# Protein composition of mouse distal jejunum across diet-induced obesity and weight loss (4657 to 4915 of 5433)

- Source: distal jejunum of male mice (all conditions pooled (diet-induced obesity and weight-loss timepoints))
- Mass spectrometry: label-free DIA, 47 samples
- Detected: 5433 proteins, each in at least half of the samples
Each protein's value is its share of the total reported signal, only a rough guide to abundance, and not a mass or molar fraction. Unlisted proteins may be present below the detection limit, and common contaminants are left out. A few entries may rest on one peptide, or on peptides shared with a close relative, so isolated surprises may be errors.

- Lamc2 – Laminin subunit gamma-2 [4.4 ppm, detected in 39 of 47]
- Sumo1 – Small ubiquitin-related modifier 1 [4.4 ppm, detected in 32 of 47]
- Nub1 – NEDD8 ultimate buster 1 [4.4 ppm, detected in 33 of 47]
- Mat1a – S-adenosylmethionine synthase isoform type-1 [4.4 ppm, detected in 31 of 47]
- Jmjd8 – JmjC domain-containing protein 8 [4.3 ppm, detected in 32 of 47]
- Plpp6 – Polyisoprenoid diphosphate/phosphate phosphohydrolase PLPP6 [4.3 ppm, detected in 29 of 47]
- Nanp – N-acylneuraminate-9-phosphatase [4.3 ppm, detected in 38 of 47]
- Abcc1 – Multidrug resistance-associated protein 1 [4.3 ppm, detected in 35 of 47]
- Uevld – Ubiquitin-conjugating enzyme E2 variant 3 [4.3 ppm, detected in 35 of 47]
- Prom1 – Prominin-1 [4.3 ppm, detected in 25 of 47]
- Coq10b – Coenzyme Q-binding protein COQ10 homolog B, mitochondrial [4.3 ppm, detected in 37 of 47]
- Dctn4 – Dynactin subunit 4 [4.3 ppm, detected in 34 of 47]
- Capn13 – Calpain-13 [4.3 ppm, detected in 33 of 47]
- Podn – Podocan [4.3 ppm, detected in 28 of 47]
- Gimap1 – GTPase IMAP family member 1 [4.3 ppm, detected in 29 of 47]
- Pdpr – Pyruvate dehydrogenase phosphatase regulatory subunit, mitochondrial [4.3 ppm, detected in 33 of 47]
- Elf3 – ETS-related transcription factor Elf-3 [4.3 ppm, detected in 32 of 47]
- Ttc39a – Tetratricopeptide repeat protein 39A [4.3 ppm, detected in 40 of 47]
- Lcn2 – Neutrophil gelatinase-associated lipocalin [4.3 ppm, detected in 28 of 47]
- Tsc2 – Tuberin [4.3 ppm, detected in 45 of 47]
- Wdr91 – WD repeat-containing protein 91 [4.3 ppm, detected in 28 of 47]
- Unc13d – Protein unc-13 homolog D [4.3 ppm, detected in 46 of 47]
- Wdr7 – WD repeat-containing protein 7 [4.3 ppm, detected in 39 of 47]
- Hdac2 – Histone deacetylase 2 [4.3 ppm, detected in 38 of 47]
- Plod3 – Multifunctional procollagen lysine hydroxylase and glycosyltransferase LH3 [4.3 ppm, detected in 28 of 47]
- Wdr6 – tRNA (34-2'-O)-methyltransferase regulator WDR6 [4.3 ppm, detected in 35 of 47]
- Atf1/Creb1 – Cyclic AMP-dependent transcription factor ATF-1 [4.3 ppm, detected in 29 of 47]
- B3galt5 – Beta-1,3-galactosyltransferase 5 [4.3 ppm, detected in 25 of 47]
- Cdk7 – Cyclin-dependent kinase 7 [4.3 ppm, detected in 32 of 47]
- Dpp8 – Dipeptidyl peptidase 8 [4.3 ppm, detected in 25 of 47]
- Lars2 – Probable leucine--tRNA ligase, mitochondrial [4.3 ppm, detected in 28 of 47]
- Cdc40 – Pre-mRNA-processing factor 17 [4.3 ppm, detected in 34 of 47]
- Ednra – Endothelin-1 receptor [4.3 ppm, detected in 38 of 47]
- Prp4k – Serine/threonine-protein kinase PRP4 homolog [4.3 ppm, detected in 28 of 47]
- Elp3 – Elongator complex protein 3 [4.3 ppm, detected in 29 of 47]
- Grk2 – Beta-adrenergic receptor kinase 1 [4.2 ppm, detected in 32 of 47]
- Paxbp1 – PAX3- and PAX7-binding protein 1 [4.2 ppm, detected in 30 of 47]
- Sema4a – Semaphorin-4A [4.2 ppm, detected in 30 of 47]
- Selp – P-selectin [4.2 ppm, detected in 33 of 47]
- Acadsb – Short/branched chain specific acyl-CoA dehydrogenase, mitochondrial [4.2 ppm, detected in 33 of 47]
- Dyrk1a – Dual specificity tyrosine-phosphorylation-regulated kinase 1A [4.2 ppm, detected in 28 of 47]
- Ubr1 – E3 ubiquitin-protein ligase UBR1 [4.2 ppm, detected in 27 of 47]
- Pde9a – High affinity cGMP-specific 3',5'-cyclic phosphodiesterase 9A [4.2 ppm, detected in 31 of 47]
- Tprn – Taperin [4.2 ppm, detected in 39 of 47]
- Uqcc2 – Ubiquinol-cytochrome c reductase complex assembly factor 2 [4.2 ppm, detected in 29 of 47]
- Grn – Progranulin [4.2 ppm, detected in 30 of 47]
- Cdk2 – Cyclin-dependent kinase 2 [4.2 ppm, detected in 36 of 47]
- Zbtb20 – Zinc finger and BTB domain-containing protein 20 [4.2 ppm, detected in 38 of 47]
- Gas6 – Growth arrest-specific protein 6 [4.2 ppm, detected in 42 of 47]
- Atg9a – Autophagy-related protein 9A [4.2 ppm, detected in 34 of 47]
- Ubap2 – Ubiquitin-associated protein 2 [4.2 ppm, detected in 32 of 47]
- Nampt – Nicotinamide phosphoribosyltransferase [4.2 ppm, detected in 33 of 47]
- Mblac2 – Acyl-coenzyme A thioesterase MBLAC2 [4.2 ppm, detected in 36 of 47]
- Alg1 – Chitobiosyldiphosphodolichol beta-mannosyltransferase [4.2 ppm, detected in 36 of 47]
- Cpeb4 – Cytoplasmic polyadenylation element-binding protein 4 [4.2 ppm, detected in 31 of 47]
- Naa40 – N-alpha-acetyltransferase 40 [4.2 ppm, detected in 31 of 47]
- Lrrc8d – Volume-regulated anion channel subunit LRRC8D [4.2 ppm, detected in 32 of 47]
- Rxrb – Retinoic acid receptor RXR-beta [4.2 ppm, detected in 37 of 47]
- Arhgap5 – Rho GTPase-activating protein 5 [4.2 ppm, detected in 32 of 47]
- Cbx5 – Chromobox protein homolog 5 [4.2 ppm, detected in 27 of 47]
- Prkcz – Protein kinase C zeta type [4.2 ppm, detected in 29 of 47]
- Plch1 – 1-phosphatidylinositol 4,5-bisphosphate phosphodiesterase eta-1 [4.1 ppm, detected in 46 of 47]
- Ppp1r12c – Protein phosphatase 1 regulatory subunit 12C [4.1 ppm, detected in 35 of 47]
- Sgip1 – SH3-containing GRB2-like protein 3-interacting protein 1 [4.1 ppm, detected in 31 of 47]
- Ints5 – Integrator complex subunit 5 [4.1 ppm, detected in 39 of 47]
- Emc2 – ER membrane protein complex subunit 2 [4.1 ppm, detected in 32 of 47]
- Slc30a1 – Proton-coupled zinc antiporter SLC30A1 [4.1 ppm, detected in 26 of 47]
- Xpo6 – Exportin-6 [4.1 ppm, detected in 35 of 47]
- Cdk17 – Cyclin-dependent kinase 17 [4.1 ppm, detected in 28 of 47]
- Fbxo42 – F-box only protein 42 [4.1 ppm, detected in 36 of 47]
- Mthfr – Methylenetetrahydrofolate reductase (NADPH) [4.1 ppm, detected in 42 of 47]
- Slc35a1 – CMP-sialic acid transporter [4.1 ppm, detected in 25 of 47]
- Ampd3 – AMP deaminase 3 [4.1 ppm, detected in 35 of 47]
- Srpk1 – SRSF protein kinase 1 [4.1 ppm, detected in 36 of 47]
- Snrpb2 – U2 small nuclear ribonucleoprotein B'' [4.1 ppm, detected in 32 of 47]
- Tmem223 – Transmembrane protein 223 [4.1 ppm, detected in 25 of 47]
- Cryab – Alpha-crystallin B chain [4.1 ppm, detected in 32 of 47]
- Nelfcd – Negative elongation factor D [4.1 ppm, detected in 31 of 47]
- Sms – Spermine synthase [4.1 ppm, detected in 31 of 47]
- Trio – Triple functional domain protein [4.1 ppm, detected in 34 of 47]
- Os9 – Protein OS-9 [4.1 ppm, detected in 36 of 47]
- Rnmt – mRNA cap guanine-N(7) methyltransferase [4.1 ppm, detected in 26 of 47]
- Fgd4 – FYVE, RhoGEF and PH domain-containing protein 4 [4.1 ppm, detected in 27 of 47]
- Tbp – TATA-box-binding protein [4 ppm, detected in 46 of 47]
- Msantd2 – Myb/SANT-like DNA-binding domain-containing protein 2 [4 ppm, detected in 41 of 47]
- Hpse – Heparanase [4 ppm, detected in 33 of 47]
- Pex26 – Peroxisome assembly protein 26 [4 ppm, detected in 40 of 47]
- Ugt1a6 – UDP-glucuronosyltransferase 1A6 [4 ppm, detected in 39 of 47]
- Tmem167b – Protein kish-B [4 ppm, detected in 26 of 47]
- Crnkl1 – Crooked neck-like protein 1 [4 ppm, detected in 35 of 47]
- Ntrk3 – NT-3 growth factor receptor [4 ppm, detected in 29 of 47]
- Ciao3 – Cytosolic iron-sulfur assembly component 3 [4 ppm, detected in 30 of 47]
- Arhgap42 – Rho GTPase-activating protein 42 [4 ppm, detected in 36 of 47]
- Vip – VIP peptides [4 ppm, detected in 27 of 47]
- Pard6b – Partitioning defective 6 homolog beta [4 ppm, detected in 33 of 47]
- G3bp2 – Ras GTPase-activating protein-binding protein 2 [4 ppm, detected in 29 of 47]
- Washc5 – WASH complex subunit 5 [4 ppm, detected in 34 of 47]
- Toe1 – Target of EGR1 protein 1 [4 ppm, detected in 38 of 47]
- Oard1 – ADP-ribose glycohydrolase OARD1 [4 ppm, detected in 25 of 47]
- Qtrt1 – Queuine tRNA-ribosyltransferase catalytic subunit 1 [4 ppm, detected in 25 of 47]
- Naa10 – N-alpha-acetyltransferase 10 [3.9 ppm, detected in 28 of 47]
- Ninj1 – Ninjurin-1 [3.9 ppm, detected in 30 of 47]
- Snx14 – Sorting nexin-14 [3.9 ppm, detected in 36 of 47]
- Snx4 – Sorting nexin-4 [3.9 ppm, detected in 36 of 47]
- Adcy9 – Adenylate cyclase type 9 [3.9 ppm, detected in 37 of 47]
- Utp18 – U3 small nucleolar RNA-associated protein 18 homolog [3.9 ppm, detected in 29 of 47]
- Dip2b – Disco-interacting protein 2 homolog B [3.9 ppm, detected in 33 of 47]
- Naip7 – Baculoviral IAP repeat-containing protein 1g [3.9 ppm, detected in 26 of 47]
- Pwp2 – Periodic tryptophan protein 2 homolog [3.9 ppm, detected in 32 of 47]
- Mkln1 – Muskelin [3.9 ppm, detected in 28 of 47]
- Tanc1 – Protein TANC1 [3.9 ppm, detected in 34 of 47]
- Hmgn2 – Non-histone chromosomal protein HMG-17 [3.9 ppm, detected in 26 of 47]
- Rab5a – Ras-related protein Rab-5A [3.9 ppm, detected in 45 of 47]
- Nemf – Ribosome quality control complex subunit NEMF [3.9 ppm, detected in 27 of 47]
- Senp3 – Sentrin-specific protease 3 [3.9 ppm, detected in 27 of 47]
- Rab3a – Ras-related protein Rab-3A [3.9 ppm, detected in 27 of 47]
- C8b – Complement component C8 beta chain [3.9 ppm, detected in 39 of 47]
- Efl1 – Elongation factor-like GTPase 1 [3.9 ppm, detected in 34 of 47]
- Hsdl2 – Hydroxysteroid dehydrogenase-like protein 2 [3.9 ppm, detected in 34 of 47]
- Slc22a21 – Solute carrier family 22 member 21 [3.9 ppm, detected in 31 of 47]
- Rnf123 – E3 ubiquitin-protein ligase RNF123 [3.9 ppm, detected in 39 of 47]
- Mrps30 – Large ribosomal subunit protein mL65 [3.9 ppm, detected in 28 of 47]
- Fbxo38 – F-box only protein 38 [3.9 ppm, detected in 31 of 47]
- Wipi2 – WD repeat domain phosphoinositide-interacting protein 2 [3.9 ppm, detected in 31 of 47]
- Cep76 – Centrosomal protein of 76 kDa [3.9 ppm, detected in 34 of 47]
- Ubap2l – Ubiquitin-associated protein 2-like [3.9 ppm, detected in 46 of 47]
- Phax – Phosphorylated adapter RNA export protein [3.9 ppm, detected in 29 of 47]
- Slfn5 – Schlafen family member 5 [3.9 ppm, detected in 36 of 47]
- Mettl9 – Protein-L-histidine N-pros-methyltransferase [3.8 ppm, detected in 33 of 47]
- Plxna2 – Plexin-A2 [3.8 ppm, detected in 45 of 47]
- Map1b – Microtubule-associated protein 1B [3.8 ppm, detected in 43 of 47]
- Chchd3 – MICOS complex subunit Mic19 [3.8 ppm, detected in 29 of 47]
- Cpa3 – Mast cell carboxypeptidase A [3.8 ppm, detected in 33 of 47]
- Tex10 – Testis-expressed protein 10 [3.8 ppm, detected in 39 of 47]
- Mpv17 – Mitochondrial inner membrane protein Mpv17 [3.8 ppm, detected in 28 of 47]
- Aarsd1 – Alanyl-tRNA editing protein Aarsd1 [3.8 ppm, detected in 28 of 47]
- Mvd – Diphosphomevalonate decarboxylase [3.8 ppm, detected in 34 of 47]
- Flad1 – FAD synthase [3.8 ppm, detected in 38 of 47]
- Cbl – E3 ubiquitin-protein ligase CBL [3.8 ppm, detected in 26 of 47]
- Lyplal1 – Lysophospholipase-like protein 1 [3.8 ppm, detected in 39 of 47]
- Mrpl51 – Large ribosomal subunit protein mL51 [3.8 ppm, detected in 27 of 47]
- Cog3 – Conserved oligomeric Golgi complex subunit 3 [3.8 ppm, detected in 35 of 47]
- Slk – STE20-like serine/threonine-protein kinase [3.8 ppm, detected in 32 of 47]
- Ankmy2 – Ankyrin repeat and MYND domain-containing protein 2 [3.7 ppm, detected in 28 of 47]
- Mlx – Max-like protein X [3.7 ppm, detected in 30 of 47]
- Gimap8 – GTPase IMAP family member 8 [3.7 ppm, detected in 31 of 47]
- Cnn2 – Calponin-2 [3.7 ppm, detected in 27 of 47]
- Serpine2 – Glia-derived nexin [3.7 ppm, detected in 37 of 47]
- Stard3nl – STARD3 N-terminal-like protein [3.7 ppm, detected in 32 of 47]
- Pik3ap1 – Phosphoinositide 3-kinase adapter protein 1 [3.7 ppm, detected in 32 of 47]
- Kctd6 – BTB/POZ domain-containing protein KCTD6 [3.7 ppm, detected in 35 of 47]
- Retreg2 – Reticulophagy regulator 2 [3.7 ppm, detected in 34 of 47]
- Arrb2 – Beta-arrestin-2 [3.7 ppm, detected in 34 of 47]
- Nlrp6 – NACHT, LRR and PYD domains-containing protein 6 [3.7 ppm, detected in 39 of 47]
- Pde5a – cGMP-specific 3',5'-cyclic phosphodiesterase [3.7 ppm, detected in 31 of 47]
- Anapc7 – Anaphase-promoting complex subunit 7 [3.7 ppm, detected in 27 of 47]
- Nr1d1 – Nuclear receptor subfamily 1 group D member 1 [3.7 ppm, detected in 27 of 47]
- Rab19 – Ras-related protein Rab-19 [3.7 ppm, detected in 37 of 47]
- Crebbp – Histone lysine acetyltransferase CREBBP [3.7 ppm, detected in 41 of 47]
- Cox20 – Cytochrome c oxidase assembly protein COX20, mitochondrial [3.7 ppm, detected in 27 of 47]
- Farsa – Phenylalanine--tRNA ligase alpha subunit [3.7 ppm, detected in 32 of 47]
- Dmac1 – Distal membrane-arm assembly complex protein 1 [3.7 ppm, detected in 29 of 47]
- Sacs – Sacsin [3.7 ppm, detected in 32 of 47]
- Hapln1 – Hyaluronan and proteoglycan link protein 1 [3.7 ppm, detected in 33 of 47]
- Emc3 – ER membrane protein complex subunit 3 [3.7 ppm, detected in 25 of 47]
- Gnl3 – Guanine nucleotide-binding protein-like 3 [3.7 ppm, detected in 30 of 47]
- Pgpep1 – Pyroglutamyl-peptidase 1 [3.6 ppm, detected in 28 of 47]
- Adprh – ADP-ribosylhydrolase ARH1 [3.6 ppm, detected in 31 of 47]
- Pacsin3 – Protein kinase C and casein kinase II substrate protein 3 [3.6 ppm, detected in 28 of 47]
- Slc2a5 – Solute carrier family 2, facilitated glucose transporter member 5 [3.6 ppm, detected in 30 of 47]
- Cpne4 – Copine-4 [3.6 ppm, detected in 36 of 47]
- Trmt61a – tRNA (adenine(58)-N(1))-methyltransferase catalytic subunit TRMT61A [3.6 ppm, detected in 30 of 47]
- Cd300lf – CMRF35-like molecule 1 [3.6 ppm, detected in 30 of 47]
- Pik3ca – Phosphatidylinositol 4,5-bisphosphate 3-kinase catalytic subunit alpha isoform [3.6 ppm, detected in 42 of 47]
- Dph5 – Diphthine methyl ester synthase [3.6 ppm, detected in 31 of 47]
- Acvrl1 – Activin receptor type-1-like [3.6 ppm, detected in 28 of 47]
- Nbea – Neurobeachin [3.6 ppm, detected in 29 of 47]
- Gsdme – Gasdermin-E [3.6 ppm, detected in 39 of 47]
- Slc50a1 – Sugar transporter SWEET1 [3.6 ppm, detected in 31 of 47]
- Ptges – Prostaglandin E synthase [3.6 ppm, detected in 31 of 47]
- Rptor – Regulatory-associated protein of mTOR [3.6 ppm, detected in 43 of 47]
- Il16 – Pro-interleukin-16 [3.6 ppm, detected in 27 of 47]
- Hck – Tyrosine-protein kinase HCK [3.5 ppm, detected in 36 of 47]
- Uap1l1 – UDP-N-acetylhexosamine pyrophosphorylase-like protein 1 [3.5 ppm, detected in 35 of 47]
- C2 – Complement C2 [3.5 ppm, detected in 46 of 47]
- Nup188 – Nucleoporin NUP188 [3.5 ppm, detected in 39 of 47]
- Man2a2 – Alpha-mannosidase 2x [3.5 ppm, detected in 29 of 47]
- Jak1 – Tyrosine-protein kinase JAK1 [3.5 ppm, detected in 39 of 47]
- Emcn – Endomucin [3.5 ppm, detected in 41 of 47]
- Atg3 – Ubiquitin-like-conjugating enzyme ATG3 [3.5 ppm, detected in 24 of 47]
- Baiap2 – BAR/IMD domain-containing adapter protein 2 [3.5 ppm, detected in 43 of 47]
- Wdr4 – tRNA (guanine-N(7)-)-methyltransferase non-catalytic subunit WDR4 [3.5 ppm, detected in 27 of 47]
- Creld1 – Protein disulfide isomerase Creld1 [3.5 ppm, detected in 32 of 47]
- Mgat4c – Alpha-1,3-mannosyl-glycoprotein 4-beta-N-acetylglucosaminyltransferase C [3.5 ppm, detected in 28 of 47]
- Gbe1 – 1,4-alpha-glucan-branching enzyme [3.5 ppm, detected in 29 of 47]
- Hvcn1 – Voltage-gated hydrogen channel 1 [3.5 ppm, detected in 44 of 47]
- Irak2 – Interleukin-1 receptor-associated kinase-like 2 [3.5 ppm, detected in 28 of 47]
- Slc10a7 – Sodium/bile acid cotransporter 7 [3.5 ppm, detected in 36 of 47]
- Lemd2 – LEM domain-containing protein 2 [3.5 ppm, detected in 35 of 47]
- Selenop – Selenoprotein P [3.5 ppm, detected in 37 of 47]
- Chil4 – Chitinase-like protein 4 [3.5 ppm, detected in 30 of 47]
- Sec16b – Protein transport protein Sec16B [3.5 ppm, detected in 31 of 47]
- Cpne8 – Copine-8 [3.5 ppm, detected in 37 of 47]
- Mmrn2 – Multimerin-2 [3.5 ppm, detected in 39 of 47]
- Arhgap27 – Rho GTPase-activating protein 27 [3.5 ppm, detected in 37 of 47]
- Champ1 – Chromosome alignment-maintaining phosphoprotein 1 [3.5 ppm, detected in 38 of 47]
- Ankrd17 – Ankyrin repeat domain-containing protein 17 [3.5 ppm, detected in 24 of 47]
- Exoc1 – Exocyst complex component 1 [3.5 ppm, detected in 33 of 47]
- Cdc37 – Hsp90 co-chaperone Cdc37 [3.5 ppm, detected in 31 of 47]
- Pon1 – Serum paraoxonase/arylesterase 1 [3.5 ppm, detected in 37 of 47]
- Slc7a5 – Large neutral amino acids transporter small subunit 1 [3.5 ppm, detected in 35 of 47]
- St3gal6 – Type 2 lactosamine alpha-2,3-sialyltransferase [3.5 ppm, detected in 35 of 47]
- Rabgef1 – Rab5 GDP/GTP exchange factor [3.5 ppm, detected in 27 of 47]
- Gigyf2 – GRB10-interacting GYF protein 2 [3.4 ppm, detected in 32 of 47]
- Slc5a4a – Solute carrier family 5 member 4A [3.4 ppm, detected in 24 of 47]
- Prrt2 – Proline-rich transmembrane protein 2 [3.4 ppm, detected in 41 of 47]
- Endog – Endonuclease G, mitochondrial [3.4 ppm, detected in 28 of 47]
- Vps39 – Vam6/Vps39-like protein [3.4 ppm, detected in 30 of 47]
- Wwp2 – NEDD4-like E3 ubiquitin-protein ligase WWP2 [3.4 ppm, detected in 33 of 47]
- Rnf186 – E3 ubiquitin-protein ligase RNF186 [3.4 ppm, detected in 38 of 47]
- Slc25a51 – Mitochondrial nicotinamide adenine dinucleotide transporter SLC25A51 [3.4 ppm, detected in 36 of 47]
- Tyk2 – Non-receptor tyrosine-protein kinase TYK2 [3.4 ppm, detected in 27 of 47]
- Hpd – 4-hydroxyphenylpyruvate dioxygenase [3.4 ppm, detected in 27 of 47]
- Dnph1 – 5-hydroxymethyl-dUMP N-hydrolase [3.4 ppm, detected in 31 of 47]
- Cnksr3 – Connector enhancer of kinase suppressor of ras 3 [3.4 ppm, detected in 24 of 47]
- Filip1l – Filamin A-interacting protein 1-like [3.4 ppm, detected in 29 of 47]
- Sf3b4 – Splicing factor 3B subunit 4 [3.4 ppm, detected in 42 of 47]
- Dnaaf5 – Dynein axonemal assembly factor 5 [3.4 ppm, detected in 38 of 47]
- Pold1 – DNA polymerase delta catalytic subunit [3.4 ppm, detected in 31 of 47]
- Ocln – Occludin [3.4 ppm, detected in 26 of 47]
- Stmn1 – Stathmin [3.4 ppm, detected in 24 of 47]
- Dcbld2 – Discoidin, CUB and LCCL domain-containing protein 2 [3.4 ppm, detected in 30 of 47]
- Rab22a – Ras-related protein Rab-22A [3.4 ppm, detected in 31 of 47]
- Cracd – Capping protein-inhibiting regulator of actin dynamics [3.4 ppm, detected in 26 of 47]
- Crocc – Rootletin [3.4 ppm, detected in 29 of 47]
- Tmem177 – Transmembrane protein 177 [3.4 ppm, detected in 37 of 47]
- Mgat4b – Alpha-1,3-mannosyl-glycoprotein 4-beta-N-acetylglucosaminyltransferase B [3.4 ppm, detected in 42 of 47]
- Ints6 – Integrator complex subunit 6 [3.4 ppm, detected in 36 of 47]
- St3gal1 – CMP-N-acetylneuraminate-beta-galactosamide-alpha-2,3-sialyltransferase 1 [3.4 ppm, detected in 39 of 47]
- Nipbl – Nipped-B-like protein [3.4 ppm, detected in 37 of 47]
- Rbck1 – RanBP-type and C3HC4-type zinc finger-containing protein 1 [3.4 ppm, detected in 28 of 47]
- Dalrd3 – DALR anticodon-binding domain-containing protein 3 [3.3 ppm, detected in 28 of 47]
- Vps50 – Syndetin [3.3 ppm, detected in 35 of 47]
- Rint1 – RAD50-interacting protein 1 [3.3 ppm, detected in 32 of 47]
- Tubgcp2 – Gamma-tubulin complex component 2 [3.3 ppm, detected in 37 of 47]
- Arap1 – Arf-GAP with Rho-GAP domain, ANK repeat and PH domain-containing protein 1 [3.3 ppm, detected in 38 of 47]
- Nos1 – Nitric oxide synthase 1 [3.3 ppm, detected in 44 of 47]
- Abca7 – ATP-binding cassette sub-family A member 7 [3.3 ppm, detected in 26 of 47]
- Cul4a – Cullin-4A [3.3 ppm, detected in 37 of 47]
- Kpna2 – Importin subunit alpha-1 [3.3 ppm, detected in 33 of 47]
- Arhgap12 – Rho GTPase-activating protein 12 [3.3 ppm, detected in 37 of 47]
- Slc35f2 – Solute carrier family 35 member F2 [3.3 ppm, detected in 27 of 47]
- Ints10 – Integrator complex subunit 10 [3.3 ppm, detected in 36 of 47]
- Letmd1 – LETM1 domain-containing protein 1 [3.3 ppm, detected in 35 of 47]
- Qtrt2 – Queuine tRNA-ribosyltransferase accessory subunit 2 [3.3 ppm, detected in 27 of 47]
- Ercc2 – General transcription and DNA repair factor IIH helicase subunit XPD [3.3 ppm, detected in 29 of 47]
- Tmtc3 – Protein O-mannosyl-transferase TMTC3 [3.3 ppm, detected in 33 of 47]
- Larp4b – La-related protein 4B [3.3 ppm, detected in 26 of 47]
- Plekhg3 – Pleckstrin homology domain-containing family G member 3 [3.3 ppm, detected in 35 of 47]